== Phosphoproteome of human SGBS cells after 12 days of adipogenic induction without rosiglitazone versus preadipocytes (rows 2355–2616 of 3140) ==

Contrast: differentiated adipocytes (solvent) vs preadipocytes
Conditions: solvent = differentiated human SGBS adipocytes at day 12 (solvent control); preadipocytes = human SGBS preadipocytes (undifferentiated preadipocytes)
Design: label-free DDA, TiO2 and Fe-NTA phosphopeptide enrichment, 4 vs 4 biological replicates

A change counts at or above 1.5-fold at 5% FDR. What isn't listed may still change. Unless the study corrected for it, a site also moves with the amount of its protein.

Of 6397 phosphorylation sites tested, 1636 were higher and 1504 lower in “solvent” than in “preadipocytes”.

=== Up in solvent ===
NCOA7 S502 Nuclear receptor coactivator 7 [Q8NI08] [2.4x, 4/4 agree]
ARFGEF2 S277 Brefeldin A-inhibited guanine nucleotide-exchange protein 2 [Q9Y6D5] [2.4x, 4/4 agree]
FRMD6 S426 FERM domain-containing protein 6 [Q96NE9] [2.4x, 4/4 agree]
SLC12A7 T30 Solute carrier family 12 member 7 [Q9Y666] [2.4x, 4/4 agree]
SPATA18 S507 and/or S509 Mitochondria-eating protein [Q8TC71] [2.4x, 4/4 agree]
TJP1 S1579 Tight junction protein 1 [Q07157] [2.4x, 4/4 agree]
AKAP13 S1942 A-kinase anchor protein 13 [Q12802] [2.4x, 4/4 agree]
PGRMC1 S57 Membrane-associated progesterone receptor component 1 [O00264] [2.4x, 4/4 agree]
PRKG1 T517 cGMP-dependent protein kinase 1 [Q13976] [2.4x, 4/4 agree]
TNKS1BP1 S976 182 kDa tankyrase-1-binding protein [Q9C0C2] [2.4x, 4/4 agree]
CCNY S25 Cyclin-Y [Q8ND76] [2.4x, 4/4 agree]
SRRM2 S1923 Serine/arginine repetitive matrix protein 2 [Q9UQ35] [2.4x, 4/4 agree]
SEC16A S1222 and/or S1228 and/or S1229 Protein transport protein Sec16A [O15027] [2.4x, 4/4 agree]
CARMIL1 T916 F-actin-uncapping protein LRRC16A [Q5VZK9] [2.4x, 4/4 agree]
EIF4G2 T506 Eukaryotic translation initiation factor 4 gamma 2 [P78344] [2.4x, 4/4 agree]
MAP1B S1378 Microtubule-associated protein 1B [P46821] [2.4x, 4/4 agree]
SRGAP2 S724 SLIT-ROBO Rho GTPase-activating protein 2 [O75044] [2.4x, 4/4 agree]
SRRM2 S1693 Serine/arginine repetitive matrix protein 2 [Q9UQ35] [2.4x, 4/4 agree]
ARHGEF17 T471 Rho guanine nucleotide exchange factor 17 [Q96PE2] [2.4x, 4/4 agree]
ARHGEF12 S1288 Rho guanine nucleotide exchange factor 12 [Q9NZN5] [2.4x, 4/4 agree]
PRKCA S651 Protein kinase C alpha type [P17252] [2.4x, 3/3 agree]
PPP1R14A S128 Protein phosphatase 1 regulatory subunit 14A [Q96A00] [2.4x, 4/4 agree]
VPS50 S559 Syndetin [Q96JG6] [2.4x, 4/4 agree]
RSF1 S748 Remodeling and spacing factor 1 [Q96T23] [2.4x, 4/4 agree]
MPHOSPH8 S403 M-phase phosphoprotein 8 [Q99549] [2.4x, 4/4 agree]
FNBP1 S296 Formin-binding protein 1 [Q96RU3] [2.4x, 4/4 agree]
NAV3 S1044 Neuron navigator 3 [Q8IVL0] [2.4x, 4/4 agree]
DNAJB2 S242 DnaJ homolog subfamily B member 2 [P25686] [2.4x, 4/4 agree]
CTNNA1 S652 Catenin alpha-1 [P35221] [2.4x, 4/4 agree]
MAP1B S1322 Microtubule-associated protein 1B [P46821] [2.4x, 4/4 agree]
TNKS1BP1 S1073 182 kDa tankyrase-1-binding protein [Q9C0C2] [2.4x, 4/4 agree]
AHNAK S93 Neuroblast differentiation-associated protein AHNAK [Q09666] [2.4x, 4/4 agree]
AKAP12 S283 A-kinase anchor protein 12 [Q02952] [2.4x, 4/4 agree]
PELP1 S477 Proline-, glutamic acid- and leucine-rich protein 1 [Q8IZL8] [2.4x, 4/4 agree]
TBC1D10A S409 TBC1 domain family member 10A [Q9BXI6] [2.4x, 4/4 agree]
DOCK11 T1352 Dedicator of cytokinesis protein 11 [Q5JSL3] [2.4x, 4/4 agree]
MAP1B S1400 Microtubule-associated protein 1B [P46821] [2.4x, 4/4 agree]
PTPN12 S435 Tyrosine-protein phosphatase non-receptor type 12 [Q05209] [2.4x, 4/4 agree]
MICALL2 S649 and/or S658 and/or S660 MICAL-like protein 2 [Q8IY33] [2.4x, 4/4 agree]
NOC2L S49 Nucleolar complex protein 2 homolog [Q9Y3T9] [2.4x, 4/4 agree]
BCKDK S33 Branched-chain alpha-ketoacid dehydrogenase kinase [O14874] [2.4x, 4/4 agree]
TMPO S184 Lamina-associated polypeptide 2, isoforms beta/gamma [P42167] [2.4x, 4/4 agree]
ZHX3 S927 Zinc fingers and homeoboxes protein 3 [Q9H4I2] [2.4x, 4/4 agree]
PHLDB1 S578 Pleckstrin homology-like domain family B member 1 [Q86UU1] [2.4x, 4/4 agree]
SORBS2 S166 Sorbin and SH3 domain-containing protein 2 [O94875] [2.4x, 4/4 agree]
SORBS2 S1018 Sorbin and SH3 domain-containing protein 2 [O94875] [2.3x, 4/4 agree]
LARP6 T443 La-related protein 6 [Q9BRS8] [2.3x, 4/4 agree]
ITGA5 S123 Integrin alpha-5 [P08648] [2.3x, 4/4 agree]
VIM S430 Vimentin [P08670] [2.3x, 4/4 agree]
TMSB4X T23 Thymosin beta-4 [P62328] [2.3x, 4/4 agree]
C2CD5 S659 and/or S662 C2 domain-containing protein 5 [Q86YS7] [2.3x, 4/4 agree]
MTDH S568 Protein LYRIC [Q86UE4] [2.3x, 4/4 agree]
ARHGEF10 S1287 Rho guanine nucleotide exchange factor 10 [O15013] [2.3x, 4/4 agree]
PLEKHM2 T439 Pleckstrin homology domain-containing family M member 2 [Q8IWE5] [2.3x, 4/4 agree]
RCC1 S11 Regulator of chromosome condensation [P18754] [2.3x, 4/4 agree]
TBC1D15 S675 TBC1 domain family member 15 [Q8TC07] [2.3x, 4/4 agree]
ZSWIM8 S1156 Zinc finger SWIM domain-containing protein 8 [A7E2V4] [2.3x, 4/4 agree]
MYO18A S2020 Unconventional myosin-XVIIIa [Q92614] [2.3x, 4/4 agree]
MAP4 T512 Microtubule-associated protein 4 [P27816] [2.3x, 4/4 agree]
CDC42EP1 S350 Cdc42 effector protein 1 [Q00587] [2.3x, 4/4 agree]
SRGAP1 T1004 and/or S1005 SLIT-ROBO Rho GTPase-activating protein 1 [Q7Z6B7] [2.3x, 4/4 agree]
PDLIM5 T110 PDZ and LIM domain protein 5 [Q96HC4] [2.3x, 4/4 agree]
RNF31 S437 E3 ubiquitin-protein ligase RNF31 [Q96EP0] [2.3x, 4/4 agree]
STRN S245 Striatin [O43815] [2.3x, 4/4 agree]
COBLL1 S256 Cordon-bleu protein-like 1 [Q53SF7] [2.3x, 4/4 agree]
TNS1 T900 Tensin-1 [Q9HBL0] [2.3x, 4/4 agree]
MAP4K4 S639 Mitogen-activated protein kinase kinase kinase kinase 4 [O95819] [2.3x, 4/4 agree]
EEF1B2 S42 Elongation factor 1-beta [P24534] [2.3x, 4/4 agree]
HTT S640 Huntingtin [P42858] [2.3x, 3/3 agree]
REPS1 S556 RalBP1-associated Eps domain-containing protein 1 [Q96D71] [2.3x, 4/4 agree]
RBM17 S229 Splicing factor 45 [Q96I25] [2.3x, 4/4 agree]
IRS1 S374 Insulin receptor substrate 1 [P35568] [2.3x, 4/4 agree]
CARMIL1 S967 F-actin-uncapping protein LRRC16A [Q5VZK9] [2.3x, 4/4 agree]
SMARCC2 S304 SWI/SNF complex subunit SMARCC2 [Q8TAQ2] [2.3x, 4/4 agree]
TSC2 S939 Tuberin [P49815] [2.3x, 4/4 agree]
BNIP3L S166 BCL2/adenovirus E1B 19 kDa protein-interacting protein 3-like [O60238] [2.3x, 4/4 agree]
WAC S94 WW domain-containing adapter protein with coiled-coil [Q9BTA9] [2.3x, 4/4 agree]
TNKS1BP1 S983 182 kDa tankyrase-1-binding protein [Q9C0C2] [2.3x, 4/4 agree]
DIP2B S100 Disco-interacting protein 2 homolog B [Q9P265] [2.3x, 4/4 agree]
MYO18A S2014 Unconventional myosin-XVIIIa [Q92614] [2.3x, 4/4 agree]
LARP6 S72 La-related protein 6 [Q9BRS8] [2.3x, 4/4 agree]
SRC S17 Proto-oncogene tyrosine-protein kinase Src [P12931] [2.3x, 4/4 agree]
ACTN1 S890 Alpha-actinin-1 [P12814] [2.3x, 4/4 agree]
EPS8L2 S479 Epidermal growth factor receptor kinase substrate 8-like protein 2 [Q9H6S3] [2.3x, 4/4 agree]
AP3D1 S632 and/or S634 and/or S636 AP-3 complex subunit delta-1 [O14617] [2.3x, 4/4 agree]
PML S403 Protein PML [P29590] [2.3x, 4/4 agree]
TP53BP1 S1317 TP53-binding protein 1 [Q12888] [2.3x, 4/4 agree]
ADCY6 S576 Adenylate cyclase type 6 [O43306] [2.2x, 4/4 agree]
ITGB1 T777 Integrin beta-1 [P05556] [2.2x, 4/4 agree]
KANK2 S323 KN motif and ankyrin repeat domain-containing protein 2 [Q63ZY3] [2.2x, 4/4 agree]
KANK2 T329 KN motif and ankyrin repeat domain-containing protein 2 [Q63ZY3] [2.2x, 4/4 agree]
ADAM9 S758 Disintegrin and metalloproteinase domain-containing protein 9 [Q13443] [2.2x, 4/4 agree]
ARHGAP12 T231 Rho GTPase-activating protein 12 [Q8IWW6] [2.2x, 4/4 agree]
AHNAK T4100 Neuroblast differentiation-associated protein AHNAK [Q09666] [2.2x, 4/4 agree]
GOLM2 S366 Protein GOLM2 [Q6P4E1] [2.2x, 4/4 agree]
TNKS1BP1 S1024 182 kDa tankyrase-1-binding protein [Q9C0C2] [2.2x, 4/4 agree]
AHNAK S177 Neuroblast differentiation-associated protein AHNAK [Q09666] [2.2x, 4/4 agree]
DKC1 S451 H/ACA ribonucleoprotein complex subunit DKC1 [O60832] [2.2x, 4/4 agree]
POLR1F S328 DNA-directed RNA polymerase I subunit RPA43 [Q3B726] [2.2x, 4/4 agree]
DKC1 S453 H/ACA ribonucleoprotein complex subunit DKC1 [O60832] [2.2x, 4/4 agree]
ALAD S214 Delta-aminolevulinic acid dehydratase [P13716] [2.2x, 4/4 agree]
ASMTL S228 and/or S239 Probable bifunctional dTTP/UTP pyrophosphatase/methyltransferase protein [O95671] [2.2x, 4/4 agree]
CBX3 S176 Chromobox protein homolog 3 [Q13185] [2.2x, 4/4 agree]
MYO18A S1974 Unconventional myosin-XVIIIa [Q92614] [2.2x, 4/4 agree]
GIGYF1 S862 GRB10-interacting GYF protein 1 [O75420] [2.2x, 4/4 agree]
DMWD S495 Dystrophia myotonica WD repeat-containing protein [Q09019] [2.2x, 3/3 agree]
ACACA S1263 Acetyl-CoA carboxylase 1 [Q13085] [2.2x, 4/4 agree]
PDS5B S1358 Sister chromatid cohesion protein PDS5 homolog B [Q9NTI5] [2.2x, 4/4 agree]
RMDN3 S212 Regulator of microtubule dynamics protein 3 [Q96TC7] [2.2x, 4/4 agree]
PPP1R2 T19 Protein phosphatase inhibitor 2 [P41236] [2.2x, 4/4 agree]
MAP1B T1799 Microtubule-associated protein 1B [P46821] [2.2x, 4/4 agree]
CDC42EP4 S118 Cdc42 effector protein 4 [Q9H3Q1] [2.2x, 4/4 agree]
ROCK2 S1137 Rho-associated protein kinase 2 [O75116] [2.2x, 4/4 agree]
ROCK2 S1133 Rho-associated protein kinase 2 [O75116] [2.2x, 4/4 agree]
TNK2 Y827 and/or T829 Activated CDC42 kinase 1 [Q07912] [2.2x, 4/4 agree]
IFI16 S153 Gamma-interferon-inducible protein 16 [Q16666] [2.2x, 4/4 agree]
UCHL3 S130 Ubiquitin carboxyl-terminal hydrolase isozyme L3 [P15374] [2.2x, 4/4 agree]
PRP4K S437 Serine/threonine-protein kinase PRP4 homolog [Q13523] [2.2x, 4/4 agree]
BIN1 S333 Myc box-dependent-interacting protein 1 [O00499] [2.2x, 4/4 agree]
OTUD4 S416 OTU domain-containing protein 4 [Q01804] [2.2x, 4/4 agree]
TSC2 S1420 Tuberin [P49815] [2.2x, 4/4 agree]
BIN1 S331 Myc box-dependent-interacting protein 1 [O00499] [2.2x, 4/4 agree]
NAV1 S808 Neuron navigator 1 [Q8NEY1] [2.2x, 4/4 agree]
PPIP5K2 S38 Inositol hexakisphosphate and diphosphoinositol-pentakisphosphate kinase 2 [O43314] [2.2x, 4/4 agree]
ESYT2 S739 Extended synaptotagmin-2 [A0FGR8] [2.2x, 4/4 agree]
HECTD4 T2080 Probable E3 ubiquitin-protein ligase HECTD4 [Q9Y4D8] [2.2x, 4/4 agree]
MAP1B S1330 Microtubule-associated protein 1B [P46821] [2.2x, 4/4 agree]
ARHGAP17 S625 Rho GTPase-activating protein 17 [Q68EM7] [2.1x, 4/4 agree]
SMARCC2 S302 SWI/SNF complex subunit SMARCC2 [Q8TAQ2] [2.1x, 4/4 agree]
MIA3 S1741 Transport and Golgi organization protein 1 homolog [Q5JRA6] [2.1x, 4/4 agree]
BCAR3 S370 Breast cancer anti-estrogen resistance protein 3 [O75815] [2.1x, 4/4 agree]

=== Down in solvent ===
ZC3H4 S1269 Zinc finger CCCH domain-containing protein 4 [Q9UPT8] [2.4x, 4/4 agree]
TMEM131 S1875 Transmembrane protein 131 [Q92545] [2.4x, 4/4 agree]
ZBTB21 S411 Zinc finger and BTB domain-containing protein 21 [Q9ULJ3] [2.4x, 4/4 agree]
CEP170B S1179 Centrosomal protein of 170 kDa protein B [Q9Y4F5] [2.4x, 4/4 agree]
ZMYM4 S1181 Zinc finger MYM-type protein 4 [Q5VZL5] [2.4x, 4/4 agree]
POLD3 S307 DNA polymerase delta subunit 3 [Q15054] [2.4x, 4/4 agree]
LASP1 T104 LIM and SH3 domain protein 1 [Q14847] [2.4x, 4/4 agree]
AFAP1 S668 Actin filament-associated protein 1 [Q8N556] [2.4x, 4/4 agree]
TLE3 S286 Transducin-like enhancer protein 3 [Q04726] [2.4x, 4/4 agree]
TAOK3 S442 Serine/threonine-protein kinase TAO3 [Q9H2K8] [2.4x, 4/4 agree]
COL1A1 S176 Collagen alpha-1(I) chain [P02452] [2.4x, 2/2 agree]
PDLIM7 S217 PDZ and LIM domain protein 7 [Q9NR12] [2.4x, 4/4 agree]
SASH1 S90 SAM and SH3 domain-containing protein 1 [O94885] [2.3x, 4/4 agree]
CDV3 S106 Protein CDV3 homolog [Q9UKY7] [2.3x, 4/4 agree]
CEP170 S1019 Centrosomal protein of 170 kDa [Q5SW79] [2.3x, 4/4 agree]
SF3B2 T780 Splicing factor 3B subunit 2 [Q13435] [2.3x, 4/4 agree]
PAK2 T143 Serine/threonine-protein kinase PAK 2 [Q13177] [2.3x, 4/4 agree]
ZC3H13 T263 and/or S265 Zinc finger CCCH domain-containing protein 13 [Q5T200] [2.3x, 4/4 agree]
SEC31A S532 Protein transport protein Sec31A [O94979] [2.3x, 4/4 agree]
ARHGAP17 S575 Rho GTPase-activating protein 17 [Q68EM7] [2.3x, 4/4 agree]
PRRC2A T1087 Protein PRRC2A [P48634] [2.3x, 4/4 agree]
CDV3 S107 Protein CDV3 homolog [Q9UKY7] [2.3x, 4/4 agree]
TNS2 T103 and/or S105 Tensin-2 [Q63HR2] [2.3x, 4/4 agree]
NELFE S353 Negative elongation factor E [P18615] [2.3x, 3/3 agree]
SLC7A6OS S308 Probable RNA polymerase II nuclear localization protein SLC7A6OS [Q96CW6] [2.3x, 4/4 agree]
TGFB1I1 S68 Transforming growth factor beta-1-induced transcript 1 protein [O43294] [2.3x, 4/4 agree]
FSTL1 S165 Follistatin-related protein 1 [Q12841] [2.3x, 4/4 agree]
NUP98 S623 Nuclear pore complex protein Nup98-Nup96 [P52948] [2.3x, 4/4 agree]
FLNA S1734 Filamin-A [P21333] [2.3x, 4/4 agree]
RPS6KA3 S227 Ribosomal protein S6 kinase alpha-3 [P51812] [2.3x, 4/4 agree]
IRF2BP2 S462 Interferon regulatory factor 2-binding protein 2 [Q7Z5L9] [2.3x, 4/4 agree]
YAP1 S164 Transcriptional coactivator YAP1 [P46937] [2.3x, 4/4 agree]
TCF12 S69 Transcription factor 12 [Q99081] [2.3x, 4/4 agree]
STXBP5 S782 and/or T784 Syntaxin-binding protein 5 [Q5T5C0] [2.3x, 4/4 agree]
STXBP5 S785 Syntaxin-binding protein 5 [Q5T5C0] [2.3x, 4/4 agree]
UBAP2L S454 Ubiquitin-associated protein 2-like [Q14157] [2.3x, 4/4 agree]
SRSF2 T25 Serine/arginine-rich splicing factor 2 [Q01130] [2.3x, 4/4 agree]
NUFIP2 S212 FMR1-interacting protein NUFIP2 [Q7Z417] [2.3x, 4/4 agree]
CDC42EP3 S144 Cdc42 effector protein 3 [Q9UKI2] [2.3x, 4/4 agree]
PCBP1 S173 Poly(rC)-binding protein 1 [Q15365] [2.3x, 4/4 agree]
G3BP2 S225 Ras GTPase-activating protein-binding protein 2 [Q9UN86] [2.3x, 4/4 agree]
RPLP2 S86 Large ribosomal subunit protein P2 [P05387] [2.3x, 3/3 agree]
TCOF1 S1228 Treacle protein [Q13428] [2.3x, 4/4 agree]
PPFIBP1 S794 Liprin-beta-1 [Q86W92] [2.2x, 4/4 agree]
ZC3HAV1 S275 Zinc finger CCCH-type antiviral protein 1 [Q7Z2W4] [2.2x, 3/3 agree]
RCOR3 S156 REST corepressor 3 [Q9P2K3] [2.2x, 4/4 agree]
RAB11FIP5 S280 and/or S283 Rab11 family-interacting protein 5 [Q9BXF6] [2.2x, 4/4 agree]
CASC3 S148 Protein CASC3 [O15234] [2.2x, 4/4 agree]
ANXA2 S12 Annexin A2 [P07355] [2.2x, 4/4 agree]
PARP4 T101 Protein mono-ADP-ribosyltransferase PARP4 [Q9UKK3] [2.2x, 4/4 agree]
CWC22 S61 Pre-mRNA-splicing factor CWC22 homolog [Q9HCG8] [2.2x, 4/4 agree]
AHNAK S5782 Neuroblast differentiation-associated protein AHNAK [Q09666] [2.2x, 4/4 agree]
HEATR6 S643 HEAT repeat-containing protein 6 [Q6AI08] [2.2x, 4/4 agree]
SGTA S77 Small glutamine-rich tetratricopeptide repeat-containing protein alpha [O43765] [2.2x, 4/4 agree]
STXBP5 S759 Syntaxin-binding protein 5 [Q5T5C0] [2.2x, 4/4 agree]
SNIP1 S49 Smad nuclear-interacting protein 1 [Q8TAD8] [2.2x, 4/4 agree]
SH3BP4 S246 SH3 domain-binding protein 4 [Q9P0V3] [2.2x, 4/4 agree]
PRRC2A S1386 Protein PRRC2A [P48634] [2.2x, 4/4 agree]
BRAF S729 Serine/threonine-protein kinase B-raf [P15056] [2.2x, 4/4 agree]
URI1 S442 Unconventional prefoldin RPB5 interactor 1 [O94763] [2.2x, 4/4 agree]
ZNF532 S314 Zinc finger protein 532 [Q9HCE3] [2.2x, 4/4 agree]
MAPK14 T180 Mitogen-activated protein kinase 14 [Q16539] [2.2x, 4/4 agree]
HNRNPH1 T100 Heterogeneous nuclear ribonucleoprotein H [P31943] [2.2x, 4/4 agree]
EP300 S1038 Histone acetyltransferase p300 [Q09472] [2.2x, 4/4 agree]
ATN1 T669 Atrophin-1 [P54259] [2.2x, 4/4 agree]
MAP4K5 S335 Mitogen-activated protein kinase kinase kinase kinase 5 [Q9Y4K4] [2.2x, 4/4 agree]
EIF4G2 S395 Eukaryotic translation initiation factor 4 gamma 2 [P78344] [2.2x, 4/4 agree]
RIN1 S337 Ras and Rab interactor 1 [Q13671] [2.2x, 4/4 agree]
GORASP2 S432 Golgi reassembly-stacking protein 2 [Q9H8Y8] [2.2x, 4/4 agree]
CC2D1A T92 Coiled-coil and C2 domain-containing protein 1A [Q6P1N0] [2.2x, 4/4 agree]
SRRM2 S1462 Serine/arginine repetitive matrix protein 2 [Q9UQ35] [2.2x, 4/4 agree]
NUP214 T437 Nuclear pore complex protein Nup214 [P35658] [2.2x, 4/4 agree]
SNX17 S331 and/or S336 Sorting nexin-17 [Q15036] [2.2x, 4/4 agree]
PPP1R18 S432 Phostensin [Q6NYC8] [2.2x, 4/4 agree]
ZMYM3 S263 and/or S267 Zinc finger MYM-type protein 3 [Q14202] [2.2x, 4/4 agree]
IRF2BP2 S360 Interferon regulatory factor 2-binding protein 2 [Q7Z5L9] [2.2x, 4/4 agree]
RPS3 S224 Small ribosomal subunit protein uS3 [P23396] [2.2x, 4/4 agree]
IARS1 S1047 Isoleucine--tRNA ligase, cytoplasmic [P41252] [2.2x, 4/4 agree]
OPTN S526 Optineurin [Q96CV9] [2.2x, 4/4 agree]
RIN2 S486 Ras and Rab interactor 2 [Q8WYP3] [2.2x, 4/4 agree]
ARID3A S119 AT-rich interactive domain-containing protein 3A [Q99856] [2.2x, 4/4 agree]
ATXN2L T31 and/or S32 Ataxin-2-like protein [Q8WWM7] [2.1x, 4/4 agree]
SF3B2 S360 Splicing factor 3B subunit 2 [Q13435] [2.1x, 4/4 agree]
TCF4 S515 Transcription factor 4 [P15884] [2.1x, 4/4 agree]
TNS1 S908 Tensin-1 [Q9HBL0] [2.1x, 4/4 agree]
SH3PXD2A S644 SH3 and PX domain-containing protein 2A [Q5TCZ1] [2.1x, 4/4 agree]
C17orf75 S18 and/or S24 Protein Njmu-R1 [Q9HAS0] [2.1x, 4/4 agree]
CTTNBP2NL S488 CTTNBP2 N-terminal-like protein [Q9P2B4] [2.1x, 4/4 agree]
CALD1 S628 Caldesmon [Q05682] [2.1x, 4/4 agree]
ADAMTSL1 S976 ADAMTS-like protein 1 [Q8N6G6] [2.1x, 4/4 agree]
CEP170 S838 Centrosomal protein of 170 kDa [Q5SW79] [2.1x, 4/4 agree]
AGFG1 S293 Arf-GAP domain and FG repeat-containing protein 1 [P52594] [2.1x, 4/4 agree]
LMO7 S221 LIM domain only protein 7 [Q8WWI1] [2.1x, 4/4 agree]
PAK2 S141 Serine/threonine-protein kinase PAK 2 [Q13177] [2.1x, 4/4 agree]
ZRSR2 S349 U2 small nuclear ribonucleoprotein auxiliary factor 35 kDa subunit-related protein 2 [Q15696] [2.1x, 4/4 agree]
LUZP1 S905 Leucine zipper protein 1 [Q86V48] [2.1x, 4/4 agree]
ARHGEF18 S1291 Rho guanine nucleotide exchange factor 18 [Q6ZSZ5] [2.1x, 4/4 agree]
AAK1 T620 AP2-associated protein kinase 1 [Q2M2I8] [2.1x, 4/4 agree]
LMO7 S217 LIM domain only protein 7 [Q8WWI1] [2.1x, 4/4 agree]
ZC3HAV1 S387 Zinc finger CCCH-type antiviral protein 1 [Q7Z2W4] [2.1x, 4/4 agree]
PNN S66 Pinin [Q9H307] [2.1x, 4/4 agree]
EPN1 S435 Epsin-1 [Q9Y6I3] [2.1x, 4/4 agree]
IRF2BPL S659 Probable E3 ubiquitin-protein ligase IRF2BPL [Q9H1B7] [2.1x, 4/4 agree]
PSIP1 S129 PC4 and SFRS1-interacting protein [O75475] [2.1x, 4/4 agree]
C1orf52 S158 and/or T166 UPF0690 protein C1orf52 [Q8N6N3] [2.1x, 4/4 agree]
CRK S125 Adapter molecule crk [P46108] [2.1x, 4/4 agree]
MAP4K4 S631 Mitogen-activated protein kinase kinase kinase kinase 4 [O95819] [2.1x, 4/4 agree]
NME2 S122 Nucleoside diphosphate kinase B [P22392] [2.1x, 4/4 agree]
EIF4EBP1 T41 Eukaryotic translation initiation factor 4E-binding protein 1 [Q13541] [2.1x, 4/4 agree]
FIP1L1 T494 Pre-mRNA 3'-end-processing factor FIP1 [Q6UN15] [2.1x, 4/4 agree]
SMTN S792 and/or S800 Smoothelin [P53814] [2.1x, 4/4 agree]
PATL1 S179 Protein PAT1 homolog 1 [Q86TB9] [2x, 4/4 agree]
ITPRID2 S668 Protein ITPRID2 [P28290] [2x, 4/4 agree]
BCLAF1 S183 Bcl-2-associated transcription factor 1 [Q9NYF8] [2x, 4/4 agree]
SRRM1 S773 Serine/arginine repetitive matrix protein 1 [Q8IYB3] [2x, 4/4 agree]
SRRM1 S769 Serine/arginine repetitive matrix protein 1 [Q8IYB3] [2x, 4/4 agree]
SRRM1 S775 Serine/arginine repetitive matrix protein 1 [Q8IYB3] [2x, 4/4 agree]
SF3B1 T227 Splicing factor 3B subunit 1 [O75533] [2x, 4/4 agree]
FRA10AC1 S9 and/or S12 Protein FRA10AC1 [Q70Z53] [2x, 4/4 agree]
MPRIP S269 Myosin phosphatase Rho-interacting protein [Q6WCQ1] [2x, 4/4 agree]
EIF4EBP1 T37 Eukaryotic translation initiation factor 4E-binding protein 1 [Q13541] [2x, 4/4 agree]
MROH9 T344 Maestro heat-like repeat-containing protein family member 9 [Q5TGP6] [2x, 4/4 agree]
LSM14A S178 Protein LSM14 homolog A [Q8ND56] [2x, 4/4 agree]
SMARCC1 S328 and/or S330 SWI/SNF complex subunit SMARCC1 [Q92922] [2x, 4/4 agree]
SRRT T544 Serrate RNA effector molecule homolog [Q9BXP5] [2x, 4/4 agree]
AP1M1 T152 AP-1 complex subunit mu-1 [Q9BXS5] [2x, 4/4 agree]
USP10 T208 Ubiquitin carboxyl-terminal hydrolase 10 [Q14694] [2x, 4/4 agree]
SSH1 S940 Protein phosphatase Slingshot homolog 1 [Q8WYL5] [2x, 4/4 agree]
MAP3K7 S389 Mitogen-activated protein kinase kinase kinase 7 [O43318] [2x, 4/4 agree]
CDK7 T170 Cyclin-dependent kinase 7 [P50613] [2x, 4/4 agree]
RSF1 T408 Remodeling and spacing factor 1 [Q96T23] [2x, 4/4 agree]